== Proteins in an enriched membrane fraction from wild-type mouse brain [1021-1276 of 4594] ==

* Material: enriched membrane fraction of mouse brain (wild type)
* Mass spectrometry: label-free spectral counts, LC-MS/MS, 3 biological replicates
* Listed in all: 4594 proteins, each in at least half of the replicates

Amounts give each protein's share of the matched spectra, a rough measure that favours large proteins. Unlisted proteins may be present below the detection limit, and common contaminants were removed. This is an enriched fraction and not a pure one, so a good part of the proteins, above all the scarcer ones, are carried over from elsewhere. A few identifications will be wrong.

1021. Huntingtin-interacting protein 1 (Hip1) [Q8VD75]	230 ppm
1022. Long-chain specific acyl-CoA dehydrogenase, mitochondrial (Acadl) [P51174]	230 ppm
1023. DnaJ homolog subfamily A member 3, mitochondrial (Dnaja3) [Q99M87]	230 ppm
1024. Leukocyte surface antigen CD47 (Cd47) [Q61735]	230 ppm
1025. Serine/threonine-protein kinase TAO1 (Taok1) [Q5F2E8]	230 ppm
1026. Sodium-dependent phosphate transporter 2 (Slc20a2) [Q80UP8]	230 ppm
1027. Phosphatidylinositol 4-kinase type 2-alpha (Pi4k2a) [Q2TBE6]	230 ppm
1028. Arf-GAP with SH3 domain, ANK repeat and PH domain-containing protein 1 (Asap1) [Q9QWY8]	230 ppm
1029. Glyoxalase domain-containing protein 4 (Glod4) [Q9CPV4]	230 ppm
1030. Cytoplasmic dynein 1 intermediate chain 1 (Dync1i1) [O88485]	230 ppm
1031. Cytosolic acyl coenzyme A thioester hydrolase (Acot7) [Q91V12]	230 ppm
1032. Acyl-coenzyme A thioesterase 11 (Acot11) [Q8VHQ9]	230 ppm
1033. BTB/POZ domain-containing protein KCTD12 (Kctd12) [Q6WVG3]	230 ppm
1034. Mannosyl-oligosaccharide glucosidase (Mogs) [Q80UM7]	230 ppm
1035. Engulfment and cell motility protein 2 (Elmo2) [Q8BHL5]	230 ppm
1036. Dystrobrevin alpha (Dtna) [Q9D2N4]	230 ppm
1037. Ras-related protein Rap-1A (RAP1A) [P62834]	230 ppm
1038. Synaptic vesicle membrane protein VAT-1 homolog-like (Vat1l) [Q80TB8]	230 ppm
1039. Protein phosphatase 1 regulatory subunit 7 (Ppp1r7) [Q3UM45]	230 ppm
1040. Ribose-phosphate pyrophosphokinase 1 (PRPS1) [P60891]	230 ppm
1041. MICOS complex subunit Mic19 (Chchd3) [Q9CRB9]	230 ppm
1042. Girdin (Ccdc88a) [Q5SNZ0]	230 ppm
1043. MICOS complex subunit Mic25 (Chchd6) [Q91VN4]	230 ppm
1044. Regulator of G-protein signaling 7 (Rgs7) [O54829]	230 ppm
1045. NLR family member X1 (Nlrx1) [Q3TL44]	230 ppm
1046. Complement component 1 Q subcomponent-binding protein, mitochondrial (C1qbp) [O35658]	230 ppm
1047. OX-2 membrane glycoprotein (Cd200) [O54901]	230 ppm
1048. NADH dehydrogenase [ubiquinone] 1 beta subcomplex subunit 8, mitochondrial (Ndufb8) [Q9D6J5]	230 ppm
1049. Glutamate decarboxylase 1 (Gad1) [P48318]	230 ppm
1050. NADH dehydrogenase [ubiquinone] 1 alpha subcomplex subunit 7 (Ndufa7) [Q9Z1P6]	230 ppm
1051. Sorting nexin-27 (Snx27) [Q3UHD6]	230 ppm
1052. Carbonyl reductase [NADPH] 1 (Cbr1) [P48758]	230 ppm
1053. Ras-related protein Rab-5A (Rab5a) [Q9CQD1]	230 ppm
1054. RAB11-binding protein RELCH (Relch) [Q148V7]	230 ppm
1055. 1-phosphatidylinositol 4,5-bisphosphate phosphodiesterase beta-3 (Plcb3) [P51432]	230 ppm
1056. UBX domain-containing protein 6 (Ubxn6) [Q99PL6]	230 ppm
1057. Adenomatous polyposis coli protein (Apc) [Q61315]	230 ppm
1058. Dual specificity mitogen-activated protein kinase kinase 1 (Map2k1) [P31938]	230 ppm
1059. [Pyruvate dehydrogenase (acetyl-transferring)] kinase isozyme 3, mitochondrial (Pdk3) [Q922H2]	230 ppm
1060. Solute carrier family 23 member 2 (Slc23a2) [Q9EPR4]	230 ppm
1061. Fibronectin type III and SPRY domain-containing protein 1 (Fsd1) [Q7TPM6]	230 ppm
1062. NAD-dependent malic enzyme, mitochondrial (Me2) [Q99KE1]	230 ppm
1063. Calcium uniporter protein, mitochondrial (Mcu) [Q3UMR5]	230 ppm
1064. Chloride intracellular channel protein 4 (Clic4) [Q9QYB1]	230 ppm
1065. Exportin-2 (Cse1l) [Q9ERK4]	230 ppm
1066. Long-chain-fatty-acid--CoA ligase 4 (Acsl4) [Q9QUJ7]	230 ppm
1067. Adaptin ear-binding coat-associated protein 1 (Necap1) [Q9CR95]	230 ppm
1068. Synaptobrevin homolog YKT6 (Ykt6) [Q9CQW1]	230 ppm
1069. Guanylate cyclase soluble subunit beta-1 (Gucy1b1) [O54865]	230 ppm
1070. Mitochondrial nicotinamide adenine dinucleotide transporter SLC25A51 (Slc25a51) [Q5HZI9]	230 ppm
1071. Superoxide dismutase [Mn], mitochondrial (Sod2) [P09671]	230 ppm
1072. Large ribosomal subunit protein eL13 (Rpl13) [P41123]	230 ppm
1073. Calretinin (Calb2) [P47728]	230 ppm
1074. Ras-related protein Rab-3B (Rab3b) [Q9CZT8]	230 ppm
1075. Rho GTPase-activating protein 44 (Arhgap44) [F1LQX4]	230 ppm
1076. Integrin beta-8 (Itgb8) [Q0VBD0]	230 ppm
1077. C2 domain-containing protein 5 (C2cd5) [Q7TPS5]	220 ppm
1078. TBC1 domain family member 10B (Tbc1d10b) [Q8BHL3]	220 ppm
1079. Large ribosomal subunit protein uL18 (Rpl5) [P09895]	220 ppm
1080. Aldehyde dehydrogenase 1A1 (Aldh1a1) [P24549]	220 ppm
1081. Trafficking protein particle complex subunit 10 (Trappc10) [Q3TLI0]	220 ppm
1082. Hyaluronan and proteoglycan link protein 4 (Hapln4) [Q80WM4]	220 ppm
1083. Phytanoyl-CoA hydroxylase-interacting protein (Phyhip) [Q568Z9]	220 ppm
1084. Phenylalanine--tRNA ligase beta subunit (Farsb) [Q9WUA2]	220 ppm
1085. Heterogeneous nuclear ribonucleoprotein K (HNRNPK) [P61978]	220 ppm
1086. Protein 4.1 (Epb41) [P48193]	220 ppm
1087. COP9 signalosome complex subunit 4 (Cops4) [O88544]	220 ppm
1088. Aldehyde dehydrogenase family 3 member B1 (Aldh3b1) [Q80VQ0]	220 ppm
1089. cAMP-dependent protein kinase catalytic subunit beta (Prkacb) [P68181]	220 ppm
1090. ADP-ribosylation factor GTPase-activating protein 1 (Arfgap1) [Q9EPJ9]	220 ppm
1091. Protein O-linked-mannose beta-1,4-N-acetylglucosaminyltransferase 2 (Pomgnt2) [Q8BW41]	220 ppm
1092. Serine/threonine-protein kinase MRCK alpha (Cdc42bpa) [Q3UU96]	220 ppm
1093. Myelin basic protein (Mbp) [P04370]	220 ppm
1094. Membrane-associated phosphatidylinositol transfer protein 1 (Pitpnm1) [O35954]	220 ppm
1095. Diacylglycerol kinase epsilon (Dgke) [Q9R1C6]	220 ppm
1096. Methionine--tRNA ligase, cytoplasmic (Mars1) [Q68FL6]	220 ppm
1097. Intermembrane lipid transfer protein VPS13C (Vps13c) [Q8BX70]	220 ppm
1098. NADH dehydrogenase [ubiquinone] iron-sulfur protein 7, mitochondrial (Ndufs7) [Q9DC70]	220 ppm
1099. Heat shock-related 70 kDa protein 2 (Hspa2) [P14659]	220 ppm
1100. Monoglyceride lipase (Mgll) [O35678]	220 ppm
1101. E3 ubiquitin-protein ligase UBR4 (Ubr4) [A2AN08]	220 ppm
1102. Mitochondrial fission regulator 1-like (Mtfr1l) [Q5XII9]	220 ppm
1103. Neuropilin-2 (Nrp2) [O35375]	220 ppm
1104. Cytoplasmic dynein 1 light intermediate chain 2 (Dync1li2) [Q6PDL0]	220 ppm
1105. Acid ceramidase (Asah1) [Q9WV54]	220 ppm
1106. Engulfment and cell motility protein 1 (Elmo1) [Q8BPU7]	220 ppm
1107. Inactive hydroxysteroid dehydrogenase-like protein 1 (Hsdl1) [Q8BTX9]	220 ppm
1108. DnaJ homolog subfamily B member 11 (Dnajb11) [Q6TUG0]	220 ppm
1109. Mast/stem cell growth factor receptor Kit (Kit) [P05532]	220 ppm
1110. ELKS/Rab6-interacting/CAST family member 1 (Erc1) [Q99MI1]	220 ppm
1111. 3-hydroxyacyl-CoA dehydrogenase type-2 (Hsd17b10) [O08756]	220 ppm
1112. Beta-adrenergic receptor kinase 1 (Grk2) [Q99MK8]	220 ppm
1113. Bone morphogenetic protein receptor type-2 (Bmpr2) [O35607]	220 ppm
1114. Large ribosomal subunit protein uL16 (RPL10) [P27635]	220 ppm
1115. Actin-related protein 3B (Actr3b) [Q641P0]	220 ppm
1116. Rho GTPase-activating protein 26 (Arhgap26) [Q6ZQ82]	220 ppm
1117. Protein phosphatase 1H (Ppm1h) [Q3UYC0]	220 ppm
1118. DnaJ homolog subfamily C member 3 (Dnajc3) [Q91YW3]	220 ppm
1119. Serine/threonine-protein kinase WNK2 (Wnk2) [Q3UH66]	220 ppm
1120. Serine/threonine-protein kinase LMTK2 (Lmtk2) [Q3TYD6]	220 ppm
1121. Actin-binding protein WASF3 (Wasf3) [Q8VHI6]	220 ppm
1122. CCR4-NOT transcription complex subunit 1 (Cnot1) [Q6ZQ08]	220 ppm
1123. STE20-like serine/threonine-protein kinase (Slk) [O54988]	220 ppm
1124. Elongator complex protein 1 (Elp1) [Q7TT37]	220 ppm
1125. Serine/threonine-protein phosphatase 2A 56 kDa regulatory subunit gamma isoform (Ppp2r5c) [Q60996]	220 ppm
1126. Synapsin-3 (Syn3) [Q8JZP2]	210 ppm
1127. UPF0606 protein KIAA1549 (Kiaa1549) [Q68FD9]	210 ppm
1128. Ephexin-1 (Ngef) [Q8CHT1]	210 ppm
1129. Calpain-2 catalytic subunit (Capn2) [O08529]	210 ppm
1130. WD repeat-containing protein 48 (Wdr48) [Q8BH57]	210 ppm
1131. Hippocalcin-like protein 4 (Hpcal4) [Q8BGZ1]	210 ppm
1132. Ras-related protein Rap-2b (RAP2B) [P61225]	210 ppm
1133. C-Jun-amino-terminal kinase-interacting protein 3 (Mapk8ip3) [Q9ESN9]	210 ppm
1134. Dynein light chain 2, cytoplasmic (Dynll2) [Q78P75]	210 ppm
1135. ADP-ribosyl cyclase/cyclic ADP-ribose hydrolase 1 (Cd38) [P56528]	210 ppm
1136. Phosphatase and actin regulator 1 (Phactr1) [Q2M3X8]	210 ppm
1137. COP9 signalosome complex subunit 2 (COPS2) [P61201]	210 ppm
1138. Microtubule-associated protein RP/EB family member 3 (Mapre3) [Q5XIT1]	210 ppm
1139. Ezrin (Ezr) [P26040]	210 ppm
1140. Ermin (Ermn) [Q5EBJ4]	210 ppm
1141. Chitinase domain-containing protein 1 (Chid1) [Q922Q9]	210 ppm
1142. ABC-type oligopeptide transporter ABCB9 (Abcb9) [Q9JJ59]	210 ppm
1143. Small ribosomal subunit protein uS5 (Rps2) [P25444]	210 ppm
1144. Thioredoxin-related transmembrane protein 2 (Tmx2) [Q9D710]	210 ppm
1145. Small ribosomal subunit protein RACK1 (RACK1) [P63244]	210 ppm
1146. Potassium channel subfamily T member 1 (Kcnt1) [Q6ZPR4]	210 ppm
1147. Voltage-dependent calcium channel beta subunit-associated regulatory protein (Cbarp) [Q66L44]	210 ppm
1148. Delta-1-pyrroline-5-carboxylate synthase (Aldh18a1) [Q9Z110]	210 ppm
1149. SLIT-ROBO Rho GTPase-activating protein 2 (Srgap2) [D4A208]	210 ppm
1150. Cytochrome b5 type B (Cyb5b) [Q9CQX2]	210 ppm
1151. Rab3 GTPase-activating protein non-catalytic subunit (Rab3gap2) [Q8BMG7]	210 ppm
1152. Transcriptional regulator protein Pur-beta (Purb) [O35295]	210 ppm
1153. Nectin-1 (Nectin1) [Q9JKF6]	210 ppm
1154. Adhesion G protein-coupled receptor L1 (Adgrl1) [Q80TR1]	210 ppm
1155. Calmin (Clmn) [Q8C5W0]	210 ppm
1156. Striatin-4 (Strn4) [P58404]	210 ppm
1157. Receptor-type tyrosine-protein phosphatase zeta (Ptprz1) [B9EKR1]	210 ppm
1158. Ras-related protein Rab-4B (Rab4b) [P51146]	210 ppm
1159. TNF receptor-associated factor 3 (Traf3) [Q60803]	210 ppm
1160. Glutathione S-transferase kappa 1 (Gstk1) [Q9DCM2]	210 ppm
1161. V-type proton ATPase subunit F (Atp6v1f) [P50408]	210 ppm
1162. Oxaloacetate tautomerase Fahd2a, mitochondrial (Fahd2a) [Q3TC72]	210 ppm
1163. Myosin light polypeptide 6 (MYL6) [P60660]	210 ppm
1164. CAAX prenyl protease 1 homolog (Zmpste24) [Q80W54]	210 ppm
1165. Acyl-coenzyme A thioesterase MBLAC2 (Mblac2) [Q8BL86]	210 ppm
1166. Ferritin heavy chain (Fth1) [P09528]	210 ppm
1167. Stathmin (Stmn1) [P54227]	210 ppm
1168. Cytosolic non-specific dipeptidase (Cndp2) [Q9D1A2]	210 ppm
1169. Cadherin-13 (Cdh13) [Q9WTR5]	210 ppm
1170. E3 UFM1-protein ligase 1 (Ufl1) [Q8CCJ3]	210 ppm
1171. Unconventional myosin-Ib (Myo1b) [P46735]	210 ppm
1172. BTB/POZ domain-containing protein 8 (Btbd8) [D3YUB6]	210 ppm
1173. Src substrate cortactin (Cttn) [Q60598]	210 ppm
1174. Prickle-like protein 2 (Prickle2) [Q80Y24]	210 ppm
1175. WD repeat-containing protein 37 (Wdr37) [Q8CBE3]	210 ppm
1176. Adenylyl cyclase-associated protein 2 (Cap2) [Q9CYT6]	210 ppm
1177. Cullin-5 (Cul5) [Q9D5V5]	210 ppm
1178. Protein phosphatase 1 regulatory subunit 21 (Ppp1r21) [Q3TDD9]	200 ppm
1179. NADH dehydrogenase [ubiquinone] 1 alpha subcomplex subunit 5 (Ndufa5) [Q9CPP6]	200 ppm
1180. Peptidyl-prolyl cis-trans isomerase B (Ppib) [P24369]	200 ppm
1181. Endoplasmic reticulum junction formation protein lunapark (Lnpk) [Q7TQ95]	200 ppm
1182. Phosphatidylinositol-3-phosphate phosphatase MTMR1 (Mtmr1) [Q9Z2C4]	200 ppm
1183. TOM1-like protein 2 (Tom1l2) [Q5SRX1]	200 ppm
1184. Phosphatidylethanolamine-binding protein 1 (Pebp1) [P70296]	200 ppm
1185. Pyruvate dehydrogenase phosphatase regulatory subunit, mitochondrial (Pdpr) [Q7TSQ8]	200 ppm
1186. Nucleoside diphosphate kinase A (Nme1) [P15532]	200 ppm
1187. Endophilin-B2 (Sh3glb2) [Q8R3V5]	200 ppm
1188. Pleckstrin homology domain-containing family A member 6 (Plekha6) [Q7TQG1]	200 ppm
1189. Armadillo repeat-containing protein 10 (Armc10) [Q9D0L7]	200 ppm
1190. Glucose 1,6-bisphosphate synthase (Pgm2l1) [Q8CAA7]	200 ppm
1191. Protein FAM81A (Fam81a) [Q3UXZ6]	200 ppm
1192. Contactin-4 (Cntn4) [Q69Z26]	200 ppm
1193. Lysophospholipase D GDPD1 (Gdpd1) [Q9CRY7]	200 ppm
1194. Vacuolar protein sorting-associated protein 18 homolog (Vps18) [Q8R307]	200 ppm
1195. Voltage-dependent L-type calcium channel subunit alpha-1C (Cacna1c) [Q01815]	200 ppm
1196. Actin-related protein 10 (Actr10) [Q9QZB7]	200 ppm
1197. Atlastin-2 (Atl2) [Q6PA06]	200 ppm
1198. Peptidyl-prolyl cis-trans isomerase FKBP8 (Fkbp8) [O35465]	200 ppm
1199. Membrane-associated guanylate kinase, WW and PDZ domain-containing protein 2 (MAGI2) [Q86UL8]	200 ppm
1200. Cannabinoid receptor 1 (Cnr1) [P20272]	200 ppm
1201. Protein FAM131B (Fam131b) [Q3TY60]	200 ppm
1202. Prenylcysteine oxidase 1-like (Pcyox1l) [Q8C7K6]	200 ppm
1203. Sec1 family domain-containing protein 1 (Scfd1) [Q8BRF7]	200 ppm
1204. Vesicle-associated membrane protein 1 (Vamp1) [Q62442]	200 ppm
1205. Bcl-2-like protein 13 (Bcl2l13) [P59017]	200 ppm
1206. Semaphorin-4D (Sema4d) [O09126]	200 ppm
1207. Mitochondrial import inner membrane translocase subunit TIM50 (Timm50) [Q9D880]	200 ppm
1208. Catenin alpha-3 (Ctnna3) [Q65CL1]	200 ppm
1209. Mitochondrial import inner membrane translocase subunit TIM44 (Timm44) [O35857]	200 ppm
1210. Pyridoxal kinase (Pdxk) [Q8K183]	200 ppm
1211. NADH-ubiquinone oxidoreductase chain 1 (Mtnd1) [P03888]	200 ppm
1212. Erbin (Erbin) [Q80TH2]	200 ppm
1213. Ras-related protein Rap-2a (Rap2a) [Q80ZJ1]	200 ppm
1214. Eukaryotic translation initiation factor 4 gamma 2 (Eif4g2) [Q62448]	200 ppm
1215. Syntaxin-16 (Stx16) [Q8BVI5]	200 ppm
1216. Integrin alpha-M (Itgam) [P05555]	200 ppm
1217. Brevican core protein (Bcan) [Q61361]	200 ppm
1218. Lymphocyte antigen 6H (Ly6h) [Q9WUC3]	200 ppm
1219. Seizure 6-like protein 2 (Sez6l2) [Q4V9Z5]	200 ppm
1220. Cytochrome b-c1 complex subunit 8 (Uqcrq) [Q9CQ69]	200 ppm
1221. Glutamine amidotransferase-like class 1 domain-containing protein 3, mitochondrial (Gatd3) [Q9D172]	200 ppm
1222. Aquaporin-4 (Aqp4) [P55088]	200 ppm
1223. Mitochondrial potassium channel ATP-binding subunit (Abcb8) [Q9CXJ4]	200 ppm
1224. Protein transport protein Sec31A (Sec31a) [Q3UPL0]	200 ppm
1225. Cadherin EGF LAG seven-pass G-type receptor 2 (Celsr2) [Q9R0M0]	200 ppm
1226. Enoyl-CoA delta isomerase 2 (Eci2) [Q9WUR2]	200 ppm
1227. WD repeat and FYVE domain-containing protein 3 (Wdfy3) [Q6VNB8]	200 ppm
1228. Inactive phospholipase C-like protein 2 (Plcl2) [Q8K394]	200 ppm
1229. Serine/threonine-protein phosphatase 5 (Ppp5c) [Q60676]	200 ppm
1230. Ras-related protein Rab-21 (Rab21) [P35282]	200 ppm
1231. Cysteine and glycine-rich protein 1 (CSRP1) [P21291]	200 ppm
1232. BAG family molecular chaperone regulator 5 (Bag5) [Q8CI32]	200 ppm
1233. AP-2 complex subunit sigma (AP2S1) [P53680]	200 ppm
1234. Transaldolase (Taldo1) [Q93092]	200 ppm
1235. 26S proteasome non-ATPase regulatory subunit 3 (Psmd3) [P14685]	200 ppm
1236. Protein transport protein Sec61 subunit alpha isoform 1 (SEC61A1) [P61619]	200 ppm
1237. 2,4-dienoyl-CoA reductase [(3E)-enoyl-CoA-producing], mitochondrial (Decr1) [Q9CQ62]	200 ppm
1238. Transducin beta-like protein 2 (Tbl2) [Q9R099]	200 ppm
1239. Rho GTPase-activating protein 1 (Arhgap1) [Q5FWK3]	200 ppm
1240. Twinfilin-2 (Twf2) [Q9Z0P5]	200 ppm
1241. Large ribosomal subunit protein eL15 (RPL15) [P61313]	200 ppm
1242. Thioredoxin domain-containing protein 5 (Txndc5) [Q91W90]	200 ppm
1243. Deubiquitinating protein VCPIP1 (Vcpip1) [Q8CDG3]	200 ppm
1244. Hyccin 2 (Hycc2) [Q8C729]	200 ppm
1245. Outer mitochondrial transmembrane helix translocase (ATAD1) [Q8NBU5]	200 ppm
1246. Ras GTPase-activating protein-binding protein 2 (G3bp2) [P97379]	200 ppm
1247. Microtubule-associated serine/threonine-protein kinase 3 (Mast3) [Q3U214]	200 ppm
1248. Peroxiredoxin-2 (Prdx2) [Q61171]	200 ppm
1249. Cathepsin D (Ctsd) [P18242]	200 ppm
1250. Catechol O-methyltransferase domain-containing protein 1 (Comtd1) [Q8BIG7]	200 ppm
1251. Beta-centractin (Actr1b) [Q8R5C5]	200 ppm
1252. cAMP and cAMP-inhibited cGMP 3',5'-cyclic phosphodiesterase 10A (Pde10a) [Q8CA95]	190 ppm
1253. H(+)/Cl(-) exchange transporter 4 (Clcn4) [Q61418]	190 ppm
1254. Neurocan core protein (Ncan) [P55066]	190 ppm
1255. Glutamate receptor ionotropic, delta-1 (Grid1) [Q61627]	190 ppm
1256. Very-long-chain enoyl-CoA reductase (Tecr) [Q64232]	190 ppm
1257. Glutathione S-transferase P 1 (Gstp1) [P19157]	190 ppm
1258. Electron transfer flavoprotein subunit beta (Etfb) [Q9DCW4]	190 ppm
1259. Ras-related protein Rab-18 (Rab18) [P35293]	190 ppm
1260. Diacylglycerol kinase zeta (Dgkz) [Q80UP3]	190 ppm
1261. Versican core protein (Vcan) [Q62059]	190 ppm
1262. Glucosidase 2 subunit beta (Prkcsh) [O08795]	190 ppm
1263. Ras-related protein Rab-12 (Rab12) [P35283]	190 ppm
1264. Peroxisomal membrane protein PEX14 (Pex14) [Q9R0A0]	190 ppm
1265. Excitatory amino acid transporter 4 (Slc1a6) [O35544]	190 ppm
1266. Constitutive coactivator of PPAR-gamma-like protein 1 (FAM120A) [Q6A0A9]	190 ppm
1267. Regulator of G-protein signaling 7-binding protein (Rgs7bp) [Q8BQP9]	190 ppm
1268. Vacuolar protein sorting-associated protein 51 homolog (Vps51) [Q3UVL4]	190 ppm
1269. Dual specificity mitogen-activated protein kinase kinase 4 (Map2k4) [P47809]	190 ppm
1270. Protein transport protein Sec23A (Sec23a) [Q01405]	190 ppm
1271. Glutathione S-transferase Mu 5 (Gstm5) [P48774]	190 ppm
1272. Dihydroorotate dehydrogenase (quinone), mitochondrial (Dhodh) [O35435]	190 ppm
1273. Epidermal growth factor receptor (Egfr) [Q01279]	190 ppm
1274. Fermitin family homolog 2 (Fermt2) [Q8CIB5]	190 ppm
1275. Cysteine desulfurase (Nfs1) [Q9Z1J3]	190 ppm
1276. Transmembrane emp24 domain-containing protein 9 (Tmed9) [Q5I0E7]	190 ppm